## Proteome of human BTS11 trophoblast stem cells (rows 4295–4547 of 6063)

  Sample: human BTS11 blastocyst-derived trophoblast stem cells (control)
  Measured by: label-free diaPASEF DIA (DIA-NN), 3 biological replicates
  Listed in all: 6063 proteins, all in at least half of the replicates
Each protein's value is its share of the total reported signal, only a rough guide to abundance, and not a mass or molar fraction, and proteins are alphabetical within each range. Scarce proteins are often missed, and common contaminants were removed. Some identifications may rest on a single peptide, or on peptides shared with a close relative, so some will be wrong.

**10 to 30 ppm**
{"Gene": "ABAT", "Accession": "P80404", "Description": "4-aminobutyrate aminotransferase, mitochondrial"}
{"Gene": "ABCB10", "Accession": "Q9NRK6", "Description": "ATP-binding cassette sub-family B member 10, mitochondrial"}
{"Gene": "ABCC5", "Accession": "O15440", "Description": "ATP-binding cassette sub-family C member 5"}
{"Gene": "ABHD16A", "Accession": "O95870", "Description": "Phosphatidylserine lipase ABHD16A"}
{"Gene": "ABT1", "Accession": "Q9ULW3", "Description": "Activator of basal transcription 1"}
{"Gene": "ACAD8", "Accession": "Q9UKU7", "Description": "Isobutyryl-CoA dehydrogenase, mitochondrial"}
{"Gene": "ACADS", "Accession": "P16219", "Description": "Short-chain specific acyl-CoA dehydrogenase, mitochondrial"}
{"Gene": "ACSS1", "Accession": "Q9NUB1", "Description": "Acetyl-coenzyme A synthetase 2-like, mitochondrial"}
{"Gene": "ADAMTSL4", "Accession": "Q6UY14", "Description": "ADAMTS-like protein 4"}
{"Gene": "ADGRL2", "Accession": "O95490", "Description": "Adhesion G protein-coupled receptor L2"}
{"Gene": "ADO", "Accession": "Q96SZ5", "Description": "2-aminoethanethiol dioxygenase"}
{"Gene": "AEBP2", "Accession": "Q6ZN18", "Description": "Zinc finger protein AEBP2"}
{"Gene": "AKAP13", "Accession": "Q12802", "Description": "A-kinase anchor protein 13"}
{"Gene": "ALG10B/ALG10", "Accession": "Q5I7T1", "Description": "Dol-P-Glc:Glc(2)Man(9)GlcNAc(2)-PP-Dol alpha-1,2-glucosyltransferase"}
{"Gene": "AMFR", "Accession": "Q9UKV5", "Description": "E3 ubiquitin-protein ligase AMFR"}
{"Gene": "ANAPC5", "Accession": "Q9UJX4", "Description": "Anaphase-promoting complex subunit 5"}
{"Gene": "ANK3", "Accession": "Q12955", "Description": "Ankyrin-3"}
{"Gene": "ANKZF1", "Accession": "Q9H8Y5", "Description": "tRNA endonuclease ANKZF1"}
{"Gene": "ANXA8L1", "Accession": "Q5VT79", "Description": "Annexin A8-like protein 1"}
{"Gene": "ARAP1", "Accession": "Q96P48", "Description": "Arf-GAP with Rho-GAP domain, ANK repeat and PH domain-containing protein 1"}
{"Gene": "ARHGAP5", "Accession": "Q13017", "Description": "Rho GTPase-activating protein 5"}
{"Gene": "ARK2N", "Accession": "Q96B23", "Description": "Protein ARK2N"}
{"Gene": "ARMH3", "Accession": "Q5T2E6", "Description": "Armadillo-like helical domain-containing protein 3"}
{"Gene": "ARRDC1", "Accession": "Q8N5I2", "Description": "Arrestin domain-containing protein 1"}
{"Gene": "ATE1", "Accession": "O95260", "Description": "Arginyl-tRNA--protein transferase 1"}
{"Gene": "ATF7IP", "Accession": "Q6VMQ6", "Description": "Activating transcription factor 7-interacting protein 1"}
{"Gene": "ATPAF2", "Accession": "Q8N5M1", "Description": "ATP synthase mitochondrial F1 complex assembly factor 2"}
{"Gene": "ATRAID", "Accession": "Q6UW56", "Description": "All-trans retinoic acid-induced differentiation factor"}
{"Gene": "BAG5", "Accession": "Q9UL15", "Description": "BAG family molecular chaperone regulator 5"}
{"Gene": "BCKDK", "Accession": "O14874", "Description": "Branched-chain alpha-ketoacid dehydrogenase kinase"}
{"Gene": "BIRC2", "Accession": "Q13490", "Description": "Baculoviral IAP repeat-containing protein 2"}
{"Gene": "BOLA1", "Accession": "Q9Y3E2", "Description": "BolA-like protein 1"}
{"Gene": "BRD2", "Accession": "P25440", "Description": "Bromodomain-containing protein 2"}
{"Gene": "BRI3BP", "Accession": "Q8WY22", "Description": "BRI3-binding protein"}
{"Gene": "C1orf122", "Accession": "Q6ZSJ8", "Description": "Uncharacterized protein C1orf122"}
{"Gene": "C2orf69", "Accession": "Q8N8R5", "Description": "Mitochondrial protein C2orf69"}
{"Gene": "C8orf33", "Accession": "Q9H7E9", "Description": "UPF0488 protein C8orf33"}
{"Gene": "CA12", "Accession": "O43570", "Description": "Carbonic anhydrase 12"}
{"Gene": "CALB1/CALB2", "Accession": "P05937", "Description": "Calbindin"}
{"Gene": "CALB2", "Accession": "P22676", "Description": "Calretinin"}
{"Gene": "CARD19", "Accession": "Q96LW7", "Description": "Caspase recruitment domain-containing protein 19"}
{"Gene": "CAV1", "Accession": "Q03135", "Description": "Caveolin-1"}
{"Gene": "CBX5", "Accession": "P45973", "Description": "Chromobox protein homolog 5"}
{"Gene": "CCDC137", "Accession": "Q6PK04", "Description": "Coiled-coil domain-containing protein 137"}
{"Gene": "CCNB2", "Accession": "O95067", "Description": "G2/mitotic-specific cyclin-B2"}
{"Gene": "CDC27", "Accession": "P30260", "Description": "Cell division cycle protein 27 homolog"}
{"Gene": "CDH3", "Accession": "P22223", "Description": "Cadherin-3"}
{"Gene": "CDK8/CDK19", "Accession": "P49336", "Description": "Cyclin-dependent kinase 8"}
{"Gene": "CDS1", "Accession": "Q92903", "Description": "Phosphatidate cytidylyltransferase 1"}
{"Gene": "CEBPB", "Accession": "P17676", "Description": "CCAAT/enhancer-binding protein beta"}
{"Gene": "CEP85", "Accession": "Q6P2H3", "Description": "Centrosomal protein of 85 kDa"}
{"Gene": "CERT1", "Accession": "Q9Y5P4", "Description": "Ceramide transfer protein"}
{"Gene": "CGGBP1", "Accession": "Q9UFW8", "Description": "CGG triplet repeat-binding protein 1"}
{"Gene": "CHAMP1", "Accession": "Q96JM3", "Description": "Chromosome alignment-maintaining phosphoprotein 1"}
{"Gene": "CHD8", "Accession": "Q9HCK8", "Description": "Chromodomain-helicase-DNA-binding protein 8"}
{"Gene": "CHEK1", "Accession": "O14757", "Description": "Serine/threonine-protein kinase Chk1"}
{"Gene": "CHMP3", "Accession": "Q9Y3E7", "Description": "Charged multivesicular body protein 3"}
{"Gene": "CIT", "Accession": "O14578", "Description": "Citron Rho-interacting kinase"}
{"Gene": "CLN8", "Accession": "Q9UBY8", "Description": "Protein CLN8"}
{"Gene": "CLPTM1L", "Accession": "Q96KA5", "Description": "Lipid scramblase CLPTM1L"}
{"Gene": "CMIP", "Accession": "Q8IY22", "Description": "C-Maf-inducing protein"}
{"Gene": "COIL", "Accession": "P38432", "Description": "Coilin"}
{"Gene": "COMMD1", "Accession": "Q8N668", "Description": "COMM domain-containing protein 1"}
{"Gene": "COQ5", "Accession": "Q5HYK3", "Description": "2-methoxy-6-polyprenyl-1,4-benzoquinol methylase, mitochondrial"}
{"Gene": "CPSF4", "Accession": "O95639", "Description": "Cleavage and polyadenylation specificity factor subunit 4"}
{"Gene": "CWC22", "Accession": "Q9HCG8", "Description": "Pre-mRNA-splicing factor CWC22 homolog"}
{"Gene": "CYP19A1", "Accession": "P11511", "Description": "Aromatase"}
{"Gene": "DAGLB", "Accession": "Q8NCG7", "Description": "Diacylglycerol lipase-beta"}
{"Gene": "DDX11L8/DDX12P", "Accession": "A8MPP1", "Description": "Putative ATP-dependent DNA helicase DDX11-like protein 8"}
{"Gene": "DHX32", "Accession": "Q7L7V1", "Description": "Putative pre-mRNA-splicing factor ATP-dependent RNA helicase DHX32"}
{"Gene": "DHX8", "Accession": "Q14562", "Description": "ATP-dependent RNA helicase DHX8"}
{"Gene": "DLG4/DLG1/DLG2", "Accession": "P78352", "Description": "Disks large homolog 4"}
{"Gene": "DLX3", "Accession": "O60479", "Description": "Homeobox protein DLX-3"}
{"Gene": "DNAJC21", "Accession": "Q5F1R6", "Description": "DnaJ homolog subfamily C member 21"}
{"Gene": "DOHH", "Accession": "Q9BU89", "Description": "Deoxyhypusine hydroxylase"}
{"Gene": "DPH6", "Accession": "Q7L8W6", "Description": "Diphthine--ammonia ligase"}
{"Gene": "EEF1AKMT1", "Accession": "Q8WVE0", "Description": "EEF1A lysine methyltransferase 1"}
{"Gene": "EFR3A", "Accession": "Q14156", "Description": "Protein EFR3 homolog A"}
{"Gene": "ERLEC1", "Accession": "Q96DZ1", "Description": "Endoplasmic reticulum lectin 1"}
{"Gene": "EXD2", "Accession": "Q9NVH0", "Description": "Exonuclease 3'-5' domain-containing protein 2"}
{"Gene": "FAM133A/FAM133B", "Accession": "Q8N9E0", "Description": "Protein FAM133A"}
{"Gene": "FAM234A", "Accession": "Q9H0X4", "Description": "Protein FAM234A"}
{"Gene": "FAM9C", "Accession": "Q8IZT9", "Description": "Protein FAM9C"}
{"Gene": "FBXO30", "Accession": "Q8TB52", "Description": "F-box only protein 30"}
{"Gene": "FKBP15", "Accession": "Q5T1M5", "Description": "FK506-binding protein 15"}
{"Gene": "FLVCR1", "Accession": "Q9Y5Y0", "Description": "Choline/ethanolamine transporter FLVCR1"}
{"Gene": "FOCAD", "Accession": "Q5VW36", "Description": "Focadhesin"}
{"Gene": "FTSJ1", "Accession": "Q9UET6", "Description": "tRNA (cytidine(32)/guanosine(34)-2'-O)-methyltransferase"}
{"Gene": "FYTTD1", "Accession": "Q96QD9", "Description": "UAP56-interacting factor"}
{"Gene": "GAB1", "Accession": "Q13480", "Description": "GRB2-associated-binding protein 1"}
{"Gene": "GALNT1", "Accession": "Q10472", "Description": "Polypeptide N-acetylgalactosaminyltransferase 1"}
{"Gene": "GATC", "Accession": "O43716", "Description": "Glutamyl-tRNA(Gln) amidotransferase subunit C, mitochondrial"}
{"Gene": "GATD1", "Accession": "Q8NB37", "Description": "Glutamine amidotransferase-like class 1 domain-containing protein 1"}
{"Gene": "GCC2", "Accession": "Q8IWJ2", "Description": "GRIP and coiled-coil domain-containing protein 2"}
{"Gene": "GID8", "Accession": "Q9NWU2", "Description": "Glucose-induced degradation protein 8 homolog"}
{"Gene": "GINS1", "Accession": "Q14691", "Description": "DNA replication complex GINS protein PSF1"}
{"Gene": "GNPAT", "Accession": "O15228", "Description": "Dihydroxyacetone phosphate acyltransferase"}
{"Gene": "GOSR2", "Accession": "O14653", "Description": "Golgi SNAP receptor complex member 2"}
{"Gene": "GSTM4", "Accession": "Q03013", "Description": "Glutathione S-transferase Mu 4"}
{"Gene": "GTPBP3", "Accession": "Q969Y2", "Description": "5-taurinomethyluridine-[tRNA] synthase subunit GTPB3, mitochondrial"}
{"Gene": "HACL1", "Accession": "Q9UJ83", "Description": "2-hydroxyacyl-CoA lyase 1"}
{"Gene": "HAUS4", "Accession": "Q9H6D7", "Description": "HAUS augmin-like complex subunit 4"}
{"Gene": "HAUS5", "Accession": "O94927", "Description": "HAUS augmin-like complex subunit 5"}
{"Gene": "HERC5", "Accession": "Q9UII4", "Description": "E3 ISG15--protein ligase HERC5"}
{"Gene": "HLA-H/HLA-A", "Accession": "P01893", "Description": "Putative HLA class I histocompatibility antigen, alpha chain H"}
{"Gene": "HSD17B8", "Accession": "Q92506", "Description": "(3R)-3-hydroxyacyl-CoA dehydrogenase"}
{"Gene": "HSDL1", "Accession": "Q3SXM5", "Description": "Inactive hydroxysteroid dehydrogenase-like protein 1"}
{"Gene": "ICAM1", "Accession": "P05362", "Description": "Intercellular adhesion molecule 1"}
{"Gene": "INTS8", "Accession": "Q75QN2", "Description": "Integrator complex subunit 8"}
{"Gene": "ISY1", "Accession": "Q9ULR0", "Description": "Pre-mRNA-splicing factor ISY1 homolog"}
{"Gene": "ITM2B", "Accession": "Q9Y287", "Description": "Integral membrane protein 2B"}
{"Gene": "KANK1", "Accession": "Q14678", "Description": "KN motif and ankyrin repeat domain-containing protein 1"}
{"Gene": "KDM3B", "Accession": "Q7LBC6", "Description": "Lysine-specific demethylase 3B"}
{"Gene": "KIF21A", "Accession": "Q7Z4S6", "Description": "Kinesin-like protein KIF21A"}
{"Gene": "LANCL2", "Accession": "Q9NS86", "Description": "LanC-like protein 2"}
{"Gene": "LARP1B/LARP1", "Accession": "Q659C4", "Description": "La-related protein 1B"}
{"Gene": "LGALSL", "Accession": "Q3ZCW2", "Description": "Galectin-related protein"}
{"Gene": "LNPEP", "Accession": "Q9UIQ6", "Description": "Leucyl-cystinyl aminopeptidase"}
{"Gene": "LRWD1", "Accession": "Q9UFC0", "Description": "Leucine-rich repeat and WD repeat-containing protein 1"}
{"Gene": "MAGEC2", "Accession": "Q9UBF1", "Description": "Melanoma-associated antigen C2"}
{"Gene": "MAP4K5", "Accession": "Q9Y4K4", "Description": "Mitogen-activated protein kinase kinase kinase kinase 5"}
{"Gene": "MED1", "Accession": "Q15648", "Description": "Mediator of RNA polymerase II transcription subunit 1"}
{"Gene": "METTL13", "Accession": "Q8N6R0", "Description": "eEF1A lysine and N-terminal methyltransferase"}
{"Gene": "METTL15", "Accession": "A6NJ78", "Description": "12S rRNA N(4)-cytidine methyltransferase METTL15"}
{"Gene": "MFSD1", "Accession": "Q9H3U5", "Description": "Lysosomal dipeptide transporter MFSD1"}
{"Gene": "MFSD4B", "Accession": "Q5TF39", "Description": "Sodium-dependent glucose transporter 1"}
{"Gene": "MICU1", "Accession": "Q9BPX6", "Description": "Calcium uptake protein 1, mitochondrial"}
{"Gene": "MID1", "Accession": "O15344", "Description": "E3 ubiquitin-protein ligase Midline-1"}
{"Gene": "MIER1", "Accession": "Q8N108", "Description": "Mesoderm induction early response protein 1"}
{"Gene": "MMAB", "Accession": "Q96EY8", "Description": "Corrinoid adenosyltransferase MMAB"}
{"Gene": "MRPL20", "Accession": "Q9BYC9", "Description": "Large ribosomal subunit protein bL20m"}
{"Gene": "MRPS18C", "Accession": "Q9Y3D5", "Description": "Small ribosomal subunit protein bS18m"}
{"Gene": "MT-ND5", "Accession": "P03915", "Description": "NADH-ubiquinone oxidoreductase chain 5"}
{"Gene": "MTMR1", "Accession": "Q13613", "Description": "Phosphatidylinositol-3-phosphate phosphatase MTMR1"}
{"Gene": "NBAS", "Accession": "A2RRP1", "Description": "NBAS subunit of NRZ tethering complex"}
{"Gene": "NCBP3", "Accession": "Q53F19", "Description": "Nuclear cap-binding protein subunit 3"}
{"Gene": "NDUFS6", "Accession": "O75380", "Description": "NADH dehydrogenase [ubiquinone] iron-sulfur protein 6, mitochondrial"}
{"Gene": "NFKB1", "Accession": "P19838", "Description": "Nuclear factor NF-kappa-B p105 subunit"}
{"Gene": "NFRKB", "Accession": "Q6P4R8", "Description": "Nuclear factor related to kappa-B-binding protein"}
{"Gene": "NFXL1", "Accession": "Q6ZNB6", "Description": "NF-X1-type zinc finger protein NFXL1"}
{"Gene": "NIPSNAP3A", "Accession": "Q9UFN0", "Description": "Protein NipSnap homolog 3A"}
{"Gene": "NOL9", "Accession": "Q5SY16", "Description": "Polynucleotide 5'-hydroxyl-kinase NOL9"}
{"Gene": "NOP9", "Accession": "Q86U38", "Description": "Nucleolar protein 9"}
{"Gene": "NSMCE4A", "Accession": "Q9NXX6", "Description": "Non-structural maintenance of chromosomes element 4 homolog A"}
{"Gene": "NSUN6", "Accession": "Q8TEA1", "Description": "tRNA (cytosine(72)-C(5))-methyltransferase NSUN6"}
{"Gene": "PEX16", "Accession": "Q9Y5Y5", "Description": "Peroxisomal membrane protein PEX16"}
{"Gene": "PEX5", "Accession": "P50542", "Description": "Peroxisomal targeting signal 1 receptor"}
{"Gene": "PHKG2", "Accession": "P15735", "Description": "Phosphorylase b kinase gamma catalytic chain, liver/testis isoform"}
{"Gene": "PHLDA3", "Accession": "Q9Y5J5", "Description": "Pleckstrin homology-like domain family A member 3"}
{"Gene": "PHRF1", "Accession": "Q9P1Y6", "Description": "PHD and RING finger domain-containing protein 1"}
{"Gene": "PIGK", "Accession": "Q92643", "Description": "GPI-anchor transamidase"}
{"Gene": "PIH1D1", "Accession": "Q9NWS0", "Description": "PIH1 domain-containing protein 1"}
{"Gene": "PIK3R4", "Accession": "Q99570", "Description": "Phosphoinositide 3-kinase regulatory subunit 4"}
{"Gene": "PLCD1", "Accession": "P51178", "Description": "1-phosphatidylinositol 4,5-bisphosphate phosphodiesterase delta-1"}
{"Gene": "PLCG2", "Accession": "P16885", "Description": "1-phosphatidylinositol 4,5-bisphosphate phosphodiesterase gamma-2"}
{"Gene": "PLD2", "Accession": "O14939", "Description": "Phospholipase D2"}
{"Gene": "PLEKHA1", "Accession": "Q9HB21", "Description": "Pleckstrin homology domain-containing family A member 1"}
{"Gene": "PLEKHO2", "Accession": "Q8TD55", "Description": "Pleckstrin homology domain-containing family O member 2"}
{"Gene": "PLTP", "Accession": "P55058", "Description": "Phospholipid transfer protein"}
{"Gene": "PLXND1", "Accession": "Q9Y4D7", "Description": "Plexin-D1"}
{"Gene": "PPFIA3/PPFIA2/PPFIA1", "Accession": "O75145", "Description": "Liprin-alpha-3"}
{"Gene": "PPP3CC", "Accession": "P48454", "Description": "Serine/threonine-protein phosphatase 2B catalytic subunit gamma isoform"}
{"Gene": "PRCC", "Accession": "Q92733", "Description": "Proline-rich protein PRCC"}
{"Gene": "PRKCZ", "Accession": "Q05513", "Description": "Protein kinase C zeta type"}
{"Gene": "PSMD10", "Accession": "O75832", "Description": "26S proteasome non-ATPase regulatory subunit 10"}
{"Gene": "PTAR1", "Accession": "Q7Z6K3", "Description": "Protein prenyltransferase alpha subunit repeat-containing protein 1"}
{"Gene": "PTOV1", "Accession": "Q86YD1", "Description": "Prostate tumor-overexpressed gene 1 protein"}
{"Gene": "QPCTL", "Accession": "Q9NXS2", "Description": "Glutaminyl-peptide cyclotransferase-like protein"}
{"Gene": "RAB17", "Accession": "Q9H0T7", "Description": "Ras-related protein Rab-17"}
{"Gene": "RABGEF1", "Accession": "Q9UJ41", "Description": "Rab5 GDP/GTP exchange factor"}
{"Gene": "RAP2C", "Accession": "Q9Y3L5", "Description": "Ras-related protein Rap-2c"}
{"Gene": "RBIS", "Accession": "Q8N0T1", "Description": "Ribosomal biogenesis factor"}
{"Gene": "RBMS1/RBMS3", "Accession": "P29558", "Description": "RNA-binding motif, single-stranded-interacting protein 1"}
{"Gene": "RBMXL1", "Accession": "Q96E39", "Description": "RNA binding motif protein, X-linked-like-1"}
{"Gene": "REEP1", "Accession": "Q9H902", "Description": "Receptor expression-enhancing protein 1"}
{"Gene": "RIF1", "Accession": "Q5UIP0", "Description": "Telomere-associated protein RIF1"}
{"Gene": "RNF214", "Accession": "Q8ND24", "Description": "RING finger protein 214"}
{"Gene": "RRP8", "Accession": "O43159", "Description": "Ribosomal RNA-processing protein 8"}
{"Gene": "RSL24D1", "Accession": "Q9UHA3", "Description": "Probable ribosome biogenesis protein RLP24"}
{"Gene": "RTN4IP1", "Accession": "Q8WWV3", "Description": "NAD(P)H oxidoreductase RTN4IP1, mitochondrial"}
{"Gene": "RWDD4", "Accession": "Q6NW29", "Description": "RWD domain-containing protein 4"}
{"Gene": "S1PR2", "Accession": "O95136", "Description": "Sphingosine 1-phosphate receptor 2"}
{"Gene": "SCML2", "Accession": "Q9UQR0", "Description": "Sex comb on midleg-like protein 2"}
{"Gene": "SDCBP", "Accession": "O00560", "Description": "Syntenin-1"}
{"Gene": "SDR39U1", "Accession": "Q9NRG7", "Description": "Epimerase family protein SDR39U1"}
{"Gene": "SEC22A", "Accession": "Q96IW7", "Description": "Vesicle-trafficking protein SEC22a"}
{"Gene": "SEMA7A", "Accession": "O75326", "Description": "Semaphorin-7A"}
{"Gene": "SERPINB5", "Accession": "P36952", "Description": "Serpin B5"}
{"Gene": "SETDB1", "Accession": "Q15047", "Description": "Histone-lysine N-methyltransferase SETDB1"}
{"Gene": "SFT2D2", "Accession": "O95562", "Description": "Vesicle transport protein SFT2B"}
{"Gene": "SFXN2", "Accession": "Q96NB2", "Description": "Sideroflexin-2"}
{"Gene": "SLC12A9", "Accession": "Q9BXP2", "Description": "Solute carrier family 12 member 9"}
{"Gene": "SLC19A1", "Accession": "P41440", "Description": "Reduced folate transporter"}
{"Gene": "SLC25A29", "Accession": "Q8N8R3", "Description": "Mitochondrial basic amino acids transporter"}
{"Gene": "SLC35C1", "Accession": "Q96A29", "Description": "GDP-fucose transporter 1"}
{"Gene": "SLC44A1", "Accession": "Q8WWI5", "Description": "Choline transporter-like protein 1"}
{"Gene": "SLC7A6", "Accession": "Q92536", "Description": "Y+L amino acid transporter 2"}
{"Gene": "SLMAP", "Accession": "Q14BN4", "Description": "Sarcolemmal membrane-associated protein"}
{"Gene": "SMAD2", "Accession": "Q15796", "Description": "Mothers against decapentaplegic homolog 2"}
{"Gene": "SMAD4", "Accession": "Q13485", "Description": "Mothers against decapentaplegic homolog 4"}
{"Gene": "SMARCD1", "Accession": "Q96GM5", "Description": "SWI/SNF-related matrix-associated actin-dependent regulator of chromatin subfamily D member 1"}
{"Gene": "SMG8", "Accession": "Q8ND04", "Description": "Nonsense-mediated mRNA decay factor SMG8"}
{"Gene": "SMIM7", "Accession": "Q9BQ49", "Description": "Small integral membrane protein 7"}
{"Gene": "SNAPIN", "Accession": "O95295", "Description": "SNARE-associated protein Snapin"}
{"Gene": "SNUPN", "Accession": "O95149", "Description": "Snurportin-1"}
{"Gene": "SNX4", "Accession": "O95219", "Description": "Sorting nexin-4"}
{"Gene": "SRFBP1", "Accession": "Q8NEF9", "Description": "Serum response factor-binding protein 1"}
{"Gene": "STAM2", "Accession": "O75886", "Description": "Signal transducing adapter molecule 2"}
{"Gene": "STAT2", "Accession": "P52630", "Description": "Signal transducer and activator of transcription 2"}
{"Gene": "SUGP2", "Accession": "Q8IX01", "Description": "SURP and G-patch domain-containing protein 2"}
{"Gene": "SUN2", "Accession": "Q9UH99", "Description": "SUN domain-containing protein 2"}
{"Gene": "SYF2", "Accession": "O95926", "Description": "Pre-mRNA-splicing factor SYF2"}
{"Gene": "TBC1D22A", "Accession": "Q8WUA7", "Description": "TBC1 domain family member 22A"}
{"Gene": "TDP2", "Accession": "O95551", "Description": "Tyrosyl-DNA phosphodiesterase 2"}
{"Gene": "TERF2", "Accession": "Q15554", "Description": "Telomeric repeat-binding factor 2"}
{"Gene": "TINAGL1", "Accession": "Q9GZM7", "Description": "Tubulointerstitial nephritis antigen-like"}
{"Gene": "TLE4", "Accession": "Q04727", "Description": "Transducin-like enhancer protein 4"}
{"Gene": "TMED1", "Accession": "Q13445", "Description": "Transmembrane emp24 domain-containing protein 1"}
{"Gene": "TMED3", "Accession": "Q9Y3Q3", "Description": "Transmembrane emp24 domain-containing protein 3"}
{"Gene": "TMEM160", "Accession": "Q9NX00", "Description": "Transmembrane protein 160"}
{"Gene": "TMEM167B", "Accession": "Q9NRX6", "Description": "Protein kish-B"}
{"Gene": "TMEM223", "Accession": "A0PJW6", "Description": "Transmembrane protein 223"}
{"Gene": "TOR1A", "Accession": "O14656", "Description": "Torsin-1A"}
{"Gene": "TP53BP2", "Accession": "Q13625", "Description": "Apoptosis-stimulating of p53 protein 2"}
{"Gene": "TPX2", "Accession": "Q9ULW0", "Description": "Targeting protein for Xklp2"}
{"Gene": "TRA2A", "Accession": "Q13595", "Description": "Transformer-2 protein homolog alpha"}
{"Gene": "TRRAP", "Accession": "Q9Y4A5", "Description": "Transformation/transcription domain-associated protein"}
{"Gene": "TSC22D2", "Accession": "O75157", "Description": "TSC22 domain family protein 2"}
{"Gene": "TSPAN13", "Accession": "O95857", "Description": "Tetraspanin-13"}
{"Gene": "TTI2", "Accession": "Q6NXR4", "Description": "TELO2-interacting protein 2"}
{"Gene": "TXNRD2", "Accession": "Q9NNW7", "Description": "Thioredoxin reductase 2, mitochondrial"}
{"Gene": "UBASH3B", "Accession": "Q8TF42", "Description": "Ubiquitin-associated and SH3 domain-containing protein B"}
{"Gene": "UBE2E3/UBE2E2", "Accession": "Q969T4", "Description": "Ubiquitin-conjugating enzyme E2 E3"}
{"Gene": "UNC93B1", "Accession": "Q9H1C4", "Description": "Protein unc-93 homolog B1"}
{"Gene": "UQCC1", "Accession": "Q9NVA1", "Description": "Ubiquinol-cytochrome c reductase complex assembly factor 1"}
{"Gene": "USP32", "Accession": "Q8NFA0", "Description": "Ubiquitin carboxyl-terminal hydrolase 32"}
{"Gene": "UTRN", "Accession": "P46939", "Description": "Utrophin"}
{"Gene": "VLDLR", "Accession": "P98155", "Description": "Very low-density lipoprotein receptor"}
{"Gene": "VPS51", "Accession": "Q9UID3", "Description": "Vacuolar protein sorting-associated protein 51 homolog"}
{"Gene": "WARS2", "Accession": "Q9UGM6", "Description": "Tryptophan--tRNA ligase, mitochondrial"}
{"Gene": "WDR41", "Accession": "Q9HAD4", "Description": "WD repeat-containing protein 41"}
{"Gene": "WDR44", "Accession": "Q5JSH3", "Description": "WD repeat-containing protein 44"}
{"Gene": "WDR45B", "Accession": "Q5MNZ6", "Description": "WD repeat domain phosphoinositide-interacting protein 3"}
{"Gene": "WIZ", "Accession": "O95785", "Description": "Protein Wiz"}
{"Gene": "WTIP/AJUBA/LIMD1", "Accession": "A6NIX2", "Description": "Wilms tumor protein 1-interacting protein"}
{"Gene": "XPO6", "Accession": "Q96QU8", "Description": "Exportin-6"}
{"Gene": "YJU2", "Accession": "Q9BW85", "Description": "Splicing factor YJU2"}
{"Gene": "ZC3H13", "Accession": "Q5T200", "Description": "Zinc finger CCCH domain-containing protein 13"}
{"Gene": "ZC3H18", "Accession": "Q86VM9", "Description": "Zinc finger CCCH domain-containing protein 18"}
{"Gene": "ZDHHC20", "Accession": "Q5W0Z9", "Description": "Palmitoyltransferase ZDHHC20"}
{"Gene": "ZMYM2", "Accession": "Q9UBW7", "Description": "Zinc finger MYM-type protein 2"}
{"Gene": "ZMYND8", "Accession": "Q9ULU4", "Description": "MYND-type zinc finger-containing chromatin reader ZMYND8"}
{"Gene": "ZNF114", "Accession": "Q8NC26", "Description": "Zinc finger protein 114"}